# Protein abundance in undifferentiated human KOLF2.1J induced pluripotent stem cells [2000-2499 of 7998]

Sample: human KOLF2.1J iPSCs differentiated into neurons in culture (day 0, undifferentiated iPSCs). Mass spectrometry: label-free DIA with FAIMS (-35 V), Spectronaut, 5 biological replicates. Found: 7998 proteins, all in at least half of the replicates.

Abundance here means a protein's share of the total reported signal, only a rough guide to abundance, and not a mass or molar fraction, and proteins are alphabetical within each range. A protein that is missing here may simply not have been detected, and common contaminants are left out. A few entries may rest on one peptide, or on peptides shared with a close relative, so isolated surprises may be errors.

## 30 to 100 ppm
Symbol	Accession	Description
AAK1	Q2M2I8	AP2-associated protein kinase 1
AARS2	Q5JTZ9	Alanine--tRNA ligase, mitochondrial
ABCD3	P28288	ATP-binding cassette sub-family D member 3
ABHD12	Q8N2K0	Lysophosphatidylserine lipase ABHD12
ACAA2	P42765	3-ketoacyl-CoA thiolase, mitochondrial
ACTG1	P63261	Actin, cytoplasmic 2
ADI1	Q9BV57	Acireductone dioxygenase
ADO	Q96SZ5	2-aminoethanethiol dioxygenase
ADSL	P30566	Adenylosuccinate lyase
AGK	Q53H12	Acylglycerol kinase, mitochondrial
AGL	P35573	Glycogen debranching enzyme
AHCTF1	Q8WYP5	Protein ELYS
AHCYL1	O43865	S-adenosylhomocysteine hydrolase-like protein 1
AHNAK	Q09666	Neuroblast differentiation-associated protein AHNAK
AIMP1	Q12904	Aminoacyl tRNA synthase complex-interacting multifunctional protein 1
AKAP8L	Q9ULX6	A-kinase anchor protein 8-like
ANAPC4	Q9UJX5	Anaphase-promoting complex subunit 4
ANAPC7	Q9UJX3	Anaphase-promoting complex subunit 7
ANKAR	Q7Z5J8	Ankyrin and armadillo repeat-containing protein
ANKZF1	Q9H8Y5	tRNA endonuclease ANKZF1
ANOS1	P23352	Anosmin-1
AP2S1	P53680	AP-2 complex subunit sigma
APMAP	Q9HDC9	Adipocyte plasma membrane-associated protein
APOO	Q9BUR5	MICOS complex subunit MIC26
APPL1	Q9UKG1	DCC-interacting protein 13-alpha
ARG2	P78540	Arginase-2, mitochondrial
ARHGEF10	O15013	Rho guanine nucleotide exchange factor 10
ARHGEF11	O15085	Rho guanine nucleotide exchange factor 11
ARHGEF18	Q6ZSZ5	Rho guanine nucleotide exchange factor 18
ARMC8	Q8IUR7	Armadillo repeat-containing protein 8
ARMT1	Q9H993	Damage-control phosphatase ARMT1
ARPC1A	Q92747	Actin-related protein 2/3 complex subunit 1A
ASCC2	Q9H1I8	Activating signal cointegrator 1 complex subunit 2
ASPSCR1	Q9BZE9	Tether containing UBX domain for GLUT4
ATAD1	Q8NBU5	Outer mitochondrial transmembrane helix translocase
ATAD3B	Q5T9A4	ATPase family AAA domain-containing protein 3B
ATF7IP	Q6VMQ6	Activating transcription factor 7-interacting protein 1
ATG4B	Q9Y4P1	Cysteine protease ATG4B
ATL3	Q6DD88	Atlastin-3
ATP5MJ	P56378	ATP synthase F(0) complex subunit j, mitochondrial
ATP5PD	O75947	ATP synthase peripheral stalk subunit d, mitochondrial
ATP6AP2	O75787	Renin receptor
ATP6V1C1	P21283	V-type proton ATPase subunit C 1
ATP6V1H	Q9UI12	V-type proton ATPase subunit H
BAG5	Q9UL15	BAG family molecular chaperone regulator 5
BAIAP2	I3L4C2	BAR/IMD domain-containing adapter protein 2
BAZ2A	Q9UIF9	Bromodomain adjacent to zinc finger domain protein 2A
BOD1L1	Q8NFC6	Biorientation of chromosomes in cell division protein 1-like 1
BPTF	A0A2R8Y7Q1	Bromodomain PHD finger transcription factor
C1orf52	Q8N6N3	UPF0690 protein C1orf52
CAPG	P40121	Macrophage-capping protein
CAST	P20810	Calpastatin
CBX1	P83916	Chromobox protein homolog 1
CCDC137	Q6PK04	Coiled-coil domain-containing protein 137
CCDC25	Q86WR0	Coiled-coil domain-containing protein 25
CCDC9	Q9Y3X0	Coiled-coil domain-containing protein 9
CCNA2	P20248	Cyclin-A2
CDC42BPB	Q9Y5S2	Serine/threonine-protein kinase MRCK beta
CDCA7L	Q96GN5	Cell division cycle-associated 7-like protein
CEMIP2	Q9UHN6	Cell surface hyaluronidase CEMIP2
CEP85	Q6P2H3	Centrosomal protein of 85 kDa
CFDP1	Q9UEE9	Craniofacial development protein 1
CGN	Q9P2M7	Cingulin
CHAF1A	Q13111	Chromatin assembly factor 1 subunit A
CHD2	O14647	Chromodomain-helicase-DNA-binding protein 2
CHD7	Q9P2D1	Chromodomain-helicase-DNA-binding protein 7
CHD8	Q9HCK8	Chromodomain-helicase-DNA-binding protein 8
CHERP	Q8IWX8	Calcium homeostasis endoplasmic reticulum protein
CHMP5	Q9NZZ3	Charged multivesicular body protein 5
CISD1	Q9NZ45	CDGSH iron-sulfur domain-containing protein 1
CLASP2	E3W994	Cytoplasmic linker associated protein 2
CLEC2A	Q6UVW9	C-type lectin domain family 2 member A
CLINT1	Q14677	Clathrin interactor 1
CMAS	Q8NFW8	N-acylneuraminate cytidylyltransferase
CMTR1	Q8N1G2	Cap-specific mRNA (nucleoside-2'-O-)-methyltransferase 1
CNOT7	Q9UIV1	CCR4-NOT transcription complex subunit 7
COPE	O14579	Coatomer subunit epsilon
COPS3	Q9UNS2	COP9 signalosome complex subunit 3
COPS7B	Q9H9Q2	COP9 signalosome complex subunit 7b
CORO1A	P31146	Coronin-1A
COX4I1	P13073	Cytochrome c oxidase subunit 4 isoform 1, mitochondrial
COX5B	P10606	Cytochrome c oxidase subunit 5B, mitochondrial
CPPED1	Q9BRF8	Serine/threonine-protein phosphatase CPPED1
CPSF7	Q8N684	Cleavage and polyadenylation specificity factor subunit 7
CPT2	P23786	Carnitine O-palmitoyltransferase 2, mitochondrial
CPVL	Q9H3G5	Probable serine carboxypeptidase CPVL
CSNK1D	P48730	Casein kinase I isoform delta
CSNK1E	P49674	Casein kinase I isoform epsilon
CSNK2A2	P19784	Casein kinase II subunit alpha'
CTNNBL1	Q8WYA6	Beta-catenin-like protein 1
CTSC	P53634	Dipeptidyl peptidase 1
CTU2	Q2VPK5	Cytoplasmic tRNA 2-thiolation protein 2
CWF19L2	Q2TBE0	CWF19-like protein 2
CXCL12	P48061	Stromal cell-derived factor 1
CYB5B	O43169	Cytochrome b5 type B
CYFIP2	Q96F07	Cytoplasmic FMR1-interacting protein 2
DARS2	Q6PI48	Aspartate--tRNA ligase, mitochondrial
DBT	P11182	Lipoamide acyltransferase component of branched-chain alpha-keto acid dehydrogenase complex, mitochondrial
DCXR	Q7Z4W1	L-xylulose reductase
DDAH2	O95865	Putative hydrolase DDAH2
DDX10	Q13206	Probable ATP-dependent RNA helicase DDX10
DDX51	Q8N8A6	ATP-dependent RNA helicase DDX51
DDX54	Q8TDD1	ATP-dependent RNA helicase DDX54
DENR	O43583	Density-regulated protein
DERA	Q9Y315	Deoxyribose-phosphate aldolase
DHX16	O60231	Pre-mRNA-splicing factor ATP-dependent RNA helicase DHX16
DHX37	Q8IY37	Probable ATP-dependent RNA helicase DHX37
DHX38	Q92620	Pre-mRNA-splicing factor ATP-dependent RNA helicase PRP16
DIRAS1	O95057	GTP-binding protein Di-Ras1
DLAT	P10515	Dihydrolipoyllysine-residue acetyltransferase component of pyruvate dehydrogenase complex, mitochondrial
DLG3	Q92796	Disks large homolog 3
DMAC1	Q96GE9	Distal membrane-arm assembly complex protein 1
DOLPP1	Q86YN1	Dolichyldiphosphatase 1
DVL2	O14641	Segment polarity protein dishevelled homolog DVL-2
ECHDC1	Q9NTX5	Ethylmalonyl-CoA decarboxylase
EEF1A2	Q05639	Elongation factor 1-alpha 2
EHMT2	A0A0G2JIR1	[histone H3]-lysine(9) N-methyltransferase
EIF5A	P63241	Eukaryotic translation initiation factor 5A-1
ELAC2	Q9BQ52	Zinc phosphodiesterase ELAC protein 2
ELOB	Q15370	Elongin-B
ELP5	Q8TE02	Elongator complex protein 5
ERCC6L	Q2NKX8	DNA excision repair protein ERCC-6-like
ERMP1	Q7Z2K6	Endoplasmic reticulum metallopeptidase 1
ESRP2	Q9H6T0	Epithelial splicing regulatory protein 2
ESYT2	A0FGR8	Extended synaptotagmin-2
ETHE1	O95571	Persulfide dioxygenase ETHE1, mitochondrial
ETNK1	H0YH69	ethanolamine kinase
EXOC6B	Q9Y2D4	Exocyst complex component 6B
EXOC7	B4DJ07	Exocyst complex component 7
FAM234A	B4DGG1	Protein FAM234A
FAR1	Q8WVX9	Fatty acyl-CoA reductase 1
FARP1	Q9Y4F1	FERM, ARHGEF and pleckstrin domain-containing protein 1
FASTKD2	Q9NYY8	FAST kinase domain-containing protein 2, mitochondrial
FBXL18	Q96ME1	F-box/LRR-repeat protein 18
FBXO22	Q8NEZ5	F-box only protein 22
FCF1	Q9Y324	rRNA-processing protein FCF1 homolog
FHL1	Q13642	Four and a half LIM domains protein 1
FKBP2	P26885	Peptidyl-prolyl cis-trans isomerase FKBP2
FKBP5	Q13451	Peptidyl-prolyl cis-trans isomerase FKBP5
FLNC	Q14315	Filamin-C
FLOT1	O75955	Flotillin-1
FMNL2	Q96PY5	Formin-like protein 2
FNBP1L	Q5T0N5	Formin-binding protein 1-like
FTL	P02792	Ferritin light chain
FUBP3	Q96I24	Far upstream element-binding protein 3
FXR2	P51116	RNA-binding protein FXR2
GAA	P10253	Lysosomal alpha-glucosidase
GALK1	P51570	Galactokinase
GALNT2	Q10471	Polypeptide N-acetylgalactosaminyltransferase 2
GATAD1	Q8WUU5	GATA zinc finger domain-containing protein 1
GBF1	Q92538	Golgi-specific brefeldin A-resistance guanine nucleotide exchange factor 1
GCLM	P48507	Glutamate--cysteine ligase regulatory subunit
GFUS	Q13630	GDP-L-fucose synthase
GGH	Q92820	Gamma-glutamyl hydrolase
GLO1	Q04760	Lactoylglutathione lyase
GMPR2	Q9P2T1	GMP reductase 2
GNA11	P29992	Guanine nucleotide-binding protein subunit alpha-11
GNPNAT1	Q96EK6	Glucosamine 6-phosphate N-acetyltransferase
GOLT1B	Q9Y3E0	Vesicle transport protein GOT1B
GPC1	P35052	Glypican-1
GPS1	Q13098	COP9 signalosome complex subunit 1
GPX4	P36969	Phospholipid hydroperoxide glutathione peroxidase GPX4
GRSF1	Q12849	G-rich sequence factor 1
GSDMD	P57764	Gasdermin-D
GSS	P48637	Glutathione synthetase
GTF2E2	P29084	Transcription initiation factor IIE subunit beta
GULP1	Q9UBP9	PTB domain-containing engulfment adapter protein 1
H3-2	A0A590UJL8	
HAX1	O00165	HCLS1-associated protein X-1
HDAC8	A0A3B3IRI9	Histone deacetylase 8
HIBADH	P31937	3-hydroxyisobutyrate dehydrogenase, mitochondrial
HIP1	O00291	Huntingtin-interacting protein 1
HLA-C	P10321	HLA class I histocompatibility antigen, C alpha chain
HMGN4	O00479	High mobility group nucleosome-binding domain-containing protein 4
HSPA2	P54652	Heat shock-related 70 kDa protein 2
HSPBP1	Q9NZL4	Hsp70-binding protein 1
HTT	P42858	Huntingtin
IMP3	Q9NV31	U3 small nucleolar ribonucleoprotein protein IMP3
INF2	Q27J81	Inverted formin-2
ING1	Q9UK53	Inhibitor of growth protein 1
INTS13	Q9NVM9	Integrator complex subunit 13
INTS4	Q96HW7	Integrator complex subunit 4
IPO8	O15397	Importin-8
ITGAV	P06756	Integrin alpha-V
ITGB5	P18084	Integrin beta-5
KCTD12	Q96CX2	BTB/POZ domain-containing protein KCTD12
KIAA2013	Q8IYS2	Uncharacterized protein KIAA2013
KIFC1	Q9BW19	Kinesin-like protein KIFC1
KLC2	Q9H0B6	Kinesin light chain 2
KLHL7	Q8IXQ5	Kelch-like protein 7
KRI1	Q8N9T8	Protein KRI1 homolog
KYAT3	Q6YP21	Kynurenine--oxoglutarate transaminase 3
L2HGDH	Q9H9P8	L-2-hydroxyglutarate dehydrogenase, mitochondrial
LAMB2	P55268	Laminin subunit beta-2
LARP7	Q4G0J3	La-related protein 7
LARS2	Q15031	Leucine--tRNA ligase, mitochondrial
LDB3	O75112	LIM domain-binding protein 3
LEMD3	Q9Y2U8	Inner nuclear membrane protein Man1
LIMA1	Q9UHB6	LIM domain and actin-binding protein 1
LIN28B	A0A1B0GVD3	Lin-28 homolog B
LIPA	P38571	Lysosomal acid lipase/cholesteryl ester hydrolase
LLPH	Q9BRT6	Protein LLP homolog
LMCD1	Q9NZU5	LIM and cysteine-rich domains protein 1
LRCH4	O75427	Leucine-rich repeat and calponin homology domain-containing protein 4
LRRC40	Q9H9A6	Leucine-rich repeat-containing protein 40
LSM14A	Q8ND56	Protein LSM14 homolog A
LSR	M0QZL9	Lipolysis stimulated lipoprotein receptor
LYPLA1	O75608	Acyl-protein thioesterase 1
LYRM7	Q5U5X0	Complex III assembly factor LYRM7
MAD1L1	Q9Y6D9	Mitotic spindle assembly checkpoint protein MAD1
MAGOH/MAGOHB	P61326	Protein mago nashi homolog
MAIP1	Q8WWC4	m-AAA protease-interacting protein 1, mitochondrial
MAK16	Q9BXY0	Protein MAK16 homolog
MAN2C1	Q9NTJ4	Alpha-mannosidase 2C1
MAP2K3	P46734	Dual specificity mitogen-activated protein kinase kinase 3
MAP3K7	O43318	Mitogen-activated protein kinase kinase kinase 7
MAP7	Q14244	Ensconsin
MAPK14	Q16539	Mitogen-activated protein kinase 14
MAPK3	P27361	Mitogen-activated protein kinase 3
MARK2	Q7KZI7	Serine/threonine-protein kinase MARK2
MASTL	Q96GX5	Serine/threonine-protein kinase greatwall
MCCC2	Q9HCC0	Methylcrotonoyl-CoA carboxylase beta chain, mitochondrial
MCTS1	Q9ULC4	Malignant T-cell-amplified sequence 1
MEMO1	Q9Y316	Protein MEMO1
METAP1	P53582	Methionine aminopeptidase 1
METTL16	Q86W50	RNA N(6)-adenosine-methyltransferase METTL16
METTL3	Q86U44	N(6)-adenosine-methyltransferase catalytic subunit METTL3
MFN1	Q8IWA4	Mitofusin-1
MFSD10	Q14728	Major facilitator superfamily domain-containing protein 10
MLLT1	Q03111	Protein ENL
MMS19	Q96T76	MMS19 nucleotide excision repair protein homolog
MOB4	Q9Y3A3	MOB-like protein phocein
MPHOSPH10	O00566	U3 small nucleolar ribonucleoprotein protein MPP10
MRGBP	Q9NV56	MRG/MORF4L-binding protein
MRM3	Q9HC36	rRNA methyltransferase 3, mitochondrial
MRPL41	Q8IXM3	Large ribosomal subunit protein mL41
MRPL44	Q9H9J2	Large ribosomal subunit protein mL44
MRPL45	Q9BRJ2	Large ribosomal subunit protein mL45
MRPL48	Q96GC5	Large ribosomal subunit protein mL48
MRPL58	Q14197	Large ribosomal subunit protein mL62
MRPS18B	Q9Y676	Small ribosomal subunit protein mS40
MRPS27	Q92552	Small ribosomal subunit protein mS27
MRPS6	P82932	Small ribosomal subunit protein bS6m
MRPS9	P82933	Small ribosomal subunit protein uS9m
MRRF	Q96E11	Ribosome-recycling factor, mitochondrial
MSI1	O43347	RNA-binding protein Musashi homolog 1
MT-CO1	P00395	Cytochrome c oxidase subunit 1
MTX1	Q13505	Metaxin-1
MYD88	Q99836	Myeloid differentiation primary response protein MyD88
MYO6	A0A0A0MRM8	Unconventional myosin-VI
NAA10	P41227	N-alpha-acetyltransferase 10
NAA30	Q147X3	N-alpha-acetyltransferase 30
NAPA	P54920	Alpha-soluble NSF attachment protein
NAV1	Q8NEY1	Neuron navigator 1
NCBP2	P52298	Nuclear cap-binding protein subunit 2
NCOA5	Q9HCD5	Nuclear receptor coactivator 5
NCOR2	Q9Y618	Nuclear receptor corepressor 2
NDRG3	Q9UGV2	Protein NDRG3
NDUFAB1	I3L505	Acyl carrier protein
NDUFS4	O43181	NADH dehydrogenase [ubiquinone] iron-sulfur protein 4, mitochondrial
NDUFS7	O75251	NADH dehydrogenase [ubiquinone] iron-sulfur protein 7, mitochondrial
NECAP1	Q8NC96	Adaptin ear-binding coat-associated protein 1
NECAP2	Q9NVZ3	Adaptin ear-binding coat-associated protein 2
NEDD4L	A0A1B0GVY1	E3 ubiquitin-protein ligase NEDD4-like
NELFB	Q8WX92	Negative elongation factor B
NELFCD	Q8IXH7	Negative elongation factor C/D
NFS1	Q9Y697	Cysteine desulfurase
NFYC	Q13952	Nuclear transcription factor Y subunit gamma
NIT1	Q86X76	Deaminated glutathione amidase
NOA1	Q8NC60	Nitric oxide-associated protein 1
NOC3L	Q8WTT2	Nucleolar complex protein 3 homolog
NOL9	Q5SY16	Polynucleotide 5'-hydroxyl-kinase NOL9
NOP10	Q9NPE3	H/ACA ribonucleoprotein complex subunit 3
NPC1	O15118	NPC intracellular cholesterol transporter 1
NPEPL1	Q8NDH3	Probable aminopeptidase NPEPL1
NPM3	O75607	Nucleoplasmin-3
NQO2	P16083	Ribosyldihydronicotinamide dehydrogenase [quinone]
NT5E	P21589	5'-nucleotidase
NUDCD3	Q8IVD9	NudC domain-containing protein 3
NUFIP2	Q7Z417	FMR1-interacting protein NUFIP2
NUP188	Q5SRE5	Nucleoporin NUP188
NUP37	Q8NFH4	Nucleoporin Nup37
NUSAP1	Q9BXS6	Nucleolar and spindle-associated protein 1
NVL	O15381	Nuclear valosin-containing protein-like
OGFR	Q9NZT2	Opioid growth factor receptor
ORC4	O43929	Origin recognition complex subunit 4
OSGEP	Q9NPF4	tRNA N6-adenosine threonylcarbamoyltransferase
OXA1L	Q15070	Mitochondrial inner membrane protein OXA1L
PABPN1	Q86U42	Polyadenylate-binding protein 2
PAIP1	Q9H074	Polyadenylate-binding protein-interacting protein 1
PAK1IP1	Q9NWT1	p21-activated protein kinase-interacting protein 1
PAK2	Q13177	Serine/threonine-protein kinase PAK 2
PALM2AKAP2	Q9Y2D5	PALM2-AKAP2 fusion protein
PAPOLA	P51003	Poly(A) polymerase alpha
PAPSS2	O95340	Bifunctional 3'-phosphoadenosine 5'-phosphosulfate synthase 2
PCCA	P05165	Propionyl-CoA carboxylase alpha chain, mitochondrial
PCDH1	Q08174	Protocadherin-1
PDCD2	Q16342	Programmed cell death protein 2
PDCD5	O14737	Programmed cell death protein 5
PDE10A	Q9Y233	cAMP and cAMP-inhibited cGMP 3',5'-cyclic phosphodiesterase 10A
PDLIM5	Q96HC4	PDZ and LIM domain protein 5
PFDN2	Q9UHV9	Prefoldin subunit 2
PGM2L1	Q6PCE3	Glucose 1,6-bisphosphate synthase
PGP	A6NDG6	Glycerol-3-phosphate phosphatase
PIGT	Q969N2	GPI-anchor transamidase component PIGT
PIK3C2A	O00443	Phosphatidylinositol 4-phosphate 3-kinase C2 domain-containing subunit alpha
PIP4K2A	P48426	Phosphatidylinositol 5-phosphate 4-kinase type-2 alpha
PLOD3	O60568	Multifunctional procollagen lysine hydroxylase and glycosyltransferase LH3
PMVK	Q15126	Phosphomevalonate kinase
PNPT1	Q8TCS8	Polyribonucleotide nucleotidyltransferase 1, mitochondrial
POLR3F	Q9H1D9	DNA-directed RNA polymerase III subunit RPC6
PON2	Q15165	Serum paraoxonase/arylesterase 2
POP1	Q99575	Ribonucleases P/MRP protein subunit POP1
PPFIBP1	Q86W92	Liprin-beta-1
PPIF	P30405	Peptidyl-prolyl cis-trans isomerase F, mitochondrial
PPIL2	Q13356	RING-type E3 ubiquitin-protein ligase PPIL2
PPP3CB	P16298	Serine/threonine-protein phosphatase 2B catalytic subunit beta isoform
PPP4R2	Q9NY27	Serine/threonine-protein phosphatase 4 regulatory subunit 2
PRIM2	P49643	DNA primase large subunit
PRKAA1	Q13131	5'-AMP-activated protein kinase catalytic subunit alpha-1
PRKAR2A	P13861	cAMP-dependent protein kinase type II-alpha regulatory subunit
PRKAR2B	P31323	cAMP-dependent protein kinase type II-beta regulatory subunit
PRORP	O15091	Mitochondrial ribonuclease P catalytic subunit
PRPF38A	Q8NAV1	Pre-mRNA-splicing factor 38A
PRPF40B	Q6NWY9	Pre-mRNA-processing factor 40 homolog B
PRR36	Q9H6K5	Proline-rich protein 36
PRRC2B	Q5JSZ5	Protein PRRC2B
PSMB2	P49721	Proteasome subunit beta type-2
PSMB6	P28072	Proteasome subunit beta type-6
PSMD14	O00487	26S proteasome non-ATPase regulatory subunit 14
PSME3	P61289	Proteasome activator complex subunit 3
PSRC1	Q6PGN9	Proline/serine-rich coiled-coil protein 1
PTCD3	Q96EY7	Small ribosomal subunit protein mS39
PTPN12	Q05209	Tyrosine-protein phosphatase non-receptor type 12
PTPN13	Q12923	Tyrosine-protein phosphatase non-receptor type 13
PTPRZ1	P23471	Receptor-type tyrosine-protein phosphatase zeta
PWP1	Q13610	Periodic tryptophan protein 1 homolog
PWP2	Q15269	Periodic tryptophan protein 2 homolog
PYGL	P06737	Glycogen phosphorylase, liver form
QDPR	P09417	Dihydropteridine reductase
QTRT2	Q9H974	Queuine tRNA-ribosyltransferase accessory subunit 2
RAB13	P51153	Ras-related protein Rab-13
RAB21	Q9UL25	Ras-related protein Rab-21
RAB34	Q9BZG1	Ras-related protein Rab-34
RABEPK	Q7Z6M1	Rab9 effector protein with kelch motifs
RAD50	Q92878	DNA repair protein RAD50
RALB	P11234	Ras-related protein Ral-B
RAP1A	P62834	Ras-related protein Rap-1A
RASA1	P20936	Ras GTPase-activating protein 1
RBFOX1	Q9NWB1	RNA binding protein fox-1 homolog 1
RBM15B	Q8NDT2	Putative RNA-binding protein 15B
RBM22	Q9NW64	Pre-mRNA-splicing factor RBM22
RBM47	A0AV96	RNA-binding protein 47
RBM7	Q9Y580	RNA-binding protein 7
RCN1	Q15293	Reticulocalbin-1
RCOR2	Q8IZ40	REST corepressor 2
REPS1	Q96D71	RalBP1-associated Eps domain-containing protein 1
RFC5	P40937	Replication factor C subunit 5
RGL2	O15211	Ral guanine nucleotide dissociation stimulator-like 2
RHEB	Q15382	GTP-binding protein Rheb
RIOX1	Q9H6W3	Ribosomal oxygenase 1
RNASEH2A	O75792	Ribonuclease H2 subunit A
RNASEH2C	Q8TDP1	Ribonuclease H2 subunit C
RNF20	Q5VTR2	E3 ubiquitin-protein ligase BRE1A
RPL35A	P18077	Large ribosomal subunit protein eL33
RPRD1B	Q9NQG5	Regulation of nuclear pre-mRNA domain-containing protein 1B
RPRD2	Q5VT52	Regulation of nuclear pre-mRNA domain-containing protein 2
RPS19BP1	Q86WX3	Active regulator of SIRT1
RPS21	P63220	Small ribosomal subunit protein eS21
RPS6KB1	P23443	Ribosomal protein S6 kinase beta-1
RTN4	F8W914	
RTRAF	Q9Y224	RNA transcription, translation and transport factor protein
SALL3	Q9BXA9	Sal-like protein 3
SCAF11	Q99590	Protein SCAF11
SCAMP2	O15127	Secretory carrier-associated membrane protein 2
SCAMP4	Q969E2	Secretory carrier-associated membrane protein 4
SCO1	O75880	Protein SCO1 homolog, mitochondrial
SDC4	P31431	Syndecan-4
SEC13	P55735	Protein SEC13 homolog
SEC23A	Q15436	Protein transport protein Sec23A
SEC24B	O95487	Protein transport protein Sec24B
SEC24D	O94855	Protein transport protein Sec24D
SELENON	Q9NZV5	Selenoprotein N
SEPTIN10	Q9P0V9	Septin-10
SERPINB9	P50453	Serpin B9
SF3A3	Q12874	Splicing factor 3A subunit 3
SGPL1	O95470	Sphingosine-1-phosphate lyase 1
SH3BGRL	O75368	Adapter SH3BGRL
SH3GLB1	Q9Y371	Endophilin-B1
SH3GLB2	Q9NR46	Endophilin-B2
SHC1	P29353	SHC-transforming protein 1
SIN3A	Q96ST3	Paired amphipathic helix protein Sin3a
SKIC3	Q6PGP7	Superkiller complex protein 3
SKIC8	Q9GZS3	Superkiller complex protein 8
SLC12A9	Q9BXP2	Solute carrier family 12 member 9
SLC25A17	O43808	Peroxisomal membrane protein PMP34
SLC25A24	Q6NUK1	Mitochondrial adenyl nucleotide antiporter SLC25A24
SLC29A1	Q99808	Equilibrative nucleoside transporter 1
SMARCA1	P28370	SWI/SNF-related matrix-associated actin-dependent regulator of chromatin subfamily A member 1
SMCHD1	A6NHR9	Structural maintenance of chromosomes flexible hinge domain-containing protein 1
SMG9	Q9H0W8	Nonsense-mediated mRNA decay factor SMG9
SMNDC1	O75940	Survival of motor neuron-related-splicing factor 30
SNRPD2	P62316	Small nuclear ribonucleoprotein Sm D2
SNX19	Q92543	Sorting nexin-19
SNX9	Q9Y5X1	Sorting nexin-9
SPATS2	Q86XZ4	Spermatogenesis-associated serine-rich protein 2
SPINT1	O43278	Kunitz-type protease inhibitor 1
SPNS1	Q9H2V7	Protein spinster homolog 1
SPOUT1	Q5T280	28S rRNA (uridine-N(3))-methyltransferase
SQSTM1	Q13501	Sequestosome-1
SRBD1	Q8N5C6	S1 RNA-binding domain-containing protein 1
SRGAP2	B7ZM87	SLIT-ROBO Rho GTPase-activating protein 2
SRM	P19623	Spermidine synthase
SRSF4	Q08170	Serine/arginine-rich splicing factor 4
STK39	Q9UEW8	STE20/SPS1-related proline-alanine-rich protein kinase
STT3B	Q8TCJ2	Dolichyl-diphosphooligosaccharide--protein glycosyltransferase subunit STT3B
STX6	O43752	Syntaxin-6
SYPL1	Q16563	Synaptophysin-like protein 1
TARBP2	Q15633	RISC-loading complex subunit TARBP2
TARS2	Q9BW92	Threonine--tRNA ligase, mitochondrial
TBL1X	O60907	F-box-like/WD repeat-containing protein TBL1X
TBL1XR1	Q9BZK7	F-box-like/WD repeat-containing protein TBL1XR1
TBPL1	P62380	TATA box-binding protein-like 1
TDP1	Q9NUW8	Tyrosyl-DNA phosphodiesterase 1
TFIP11	Q9UBB9	Tuftelin-interacting protein 11
THOC1	Q96FV9	THO complex subunit 1
TIMM22	Q9Y584	Mitochondrial import inner membrane translocase subunit Tim22
TJAP1	Q5JTD0	Tight junction-associated protein 1
TK1	P04183	Thymidine kinase, cytosolic
TM9SF4	Q92544	Transmembrane 9 superfamily member 4
TMEM128	Q5BJH2	Transmembrane protein 128
TMEM214	Q6NUQ4	Transmembrane protein 214
TMEM30A	Q9NV96	Cell cycle control protein 50A
TMEM33	P57088	Transmembrane protein 33
TMEM41A	Q96HV5	Transmembrane protein 41A
TMT1A	Q9H8H3	Thiol S-methyltransferase TMT1A
TMTC3	Q6ZXV5	Protein O-mannosyl-transferase TMTC3
TMX3	Q96JJ7	Protein disulfide-isomerase TMX3
TNPO2	O14787	Transportin-2
TOR1AIP1	Q5JTV8	Torsin-1A-interacting protein 1
TPX2	Q9ULW0	Targeting protein for Xklp2
TRAPPC2L	Q9UL33	Trafficking protein particle complex subunit 2-like protein
TRAPPC4	Q9Y296	Trafficking protein particle complex subunit 4
TRAPPC8	Q9Y2L5	Trafficking protein particle complex subunit 8
TRIM24	O15164	Transcription intermediary factor 1-alpha
TRIM25	Q14258	E3 ubiquitin/ISG15 ligase TRIM25
TRIR	Q9BQ61	Telomerase RNA component interacting RNase
TRMT5	Q32P41	tRNA (guanine(37)-N(1))-methyltransferase
TRPT1	Q86TN4	tRNA 2'-phosphotransferase 1
TSG101	Q99816	Tumor susceptibility gene 101 protein
TTF2	Q9UNY4	Transcription termination factor 2
TTI1	O43156	TELO2-interacting protein 1 homolog
TUBB2A	Q13885	Tubulin beta-2A chain
TUBG1	P23258	Tubulin gamma-1 chain
TUBGCP2	Q9BSJ2	Gamma-tubulin complex component 2
TUBGCP3	Q96CW5	Gamma-tubulin complex component 3
TWF1	Q12792	Twinfilin-1
TYMS	P04818	Thymidylate synthase
UBA3	Q8TBC4	NEDD8-activating enzyme E1 catalytic subunit
UBAC2	Q8NBM4	Ubiquitin-associated domain-containing protein 2
UBE2G1	P62253	Ubiquitin-conjugating enzyme E2 G1
UBE2H	P62256	Ubiquitin-conjugating enzyme E2 H
UBE2R2	Q712K3	Ubiquitin-conjugating enzyme E2 R2
UBE2V2	Q15819	Ubiquitin-conjugating enzyme E2 variant 2
UBQLN1	Q9UMX0	Ubiquilin-1
UCHL5	Q9Y5K5	Ubiquitin carboxyl-terminal hydrolase isozyme L5
UFL1	O94874	E3 UFM1-protein ligase 1
UNC45A	Q9H3U1	Protein unc-45 homolog A
UPF3B	Q9BZI7	Regulator of nonsense transcripts 3B
UQCR10	Q9UDW1	Cytochrome b-c1 complex subunit 9
URB2	Q14146	Unhealthy ribosome biogenesis protein 2 homolog
USP11	P51784	Ubiquitin carboxyl-terminal hydrolase 11
USP19	E7ESU0	Ubiquitin carboxyl-terminal hydrolase 19
USP8	P40818	Ubiquitin carboxyl-terminal hydrolase 8
UTP14A	Q9BVJ6	U3 small nucleolar RNA-associated protein 14 homolog A
UTP4	Q969X6	U3 small nucleolar RNA-associated protein 4 homolog
VAMP8	Q9BV40	Vesicle-associated membrane protein 8
VAV2	P52735	Guanine nucleotide exchange factor VAV2
VKORC1L1	Q8N0U8	Vitamin K epoxide reductase complex subunit 1-like protein 1
VPS26B	Q4G0F5	Vacuolar protein sorting-associated protein 26B
VPS33B	Q9H267	Vacuolar protein sorting-associated protein 33B
VPS4A	Q9UN37	Vacuolar protein sorting-associated protein 4A
VWA5A	O00534	von Willebrand factor A domain-containing protein 5A
WAPL	Q7Z5K2	Wings apart-like protein homolog
WASF2	Q9Y6W5	Actin-binding protein WASF2
WASHC2A	Q641Q2	WASH complex subunit 2A
WBP11	Q9Y2W2	WW domain-binding protein 11
WDR26	Q9H7D7	WD repeat-containing protein 26
WDR46	O15213	WD repeat-containing protein 46
WDR48	Q8TAF3	WD repeat-containing protein 48
WDR82	Q6UXN9	WD repeat-containing protein 82
WNK1	Q9H4A3	Serine/threonine-protein kinase WNK1
XPO4	Q9C0E2	Exportin-4
YKT6	O15498	Synaptobrevin homolog YKT6
YTHDC2	Q9H6S0	3'-5' RNA helicase YTHDC2
YTHDF1	Q9BYJ9	YTH domain-containing family protein 1
ZC3H13	Q5T200	Zinc finger CCCH domain-containing protein 13
ZNF217	O75362	Zinc finger protein 217
ZNF326	Q5BKZ1	DBIRD complex subunit ZNF326
ZNF622	Q969S3	Cytoplasmic 60S subunit biogenesis factor ZNF622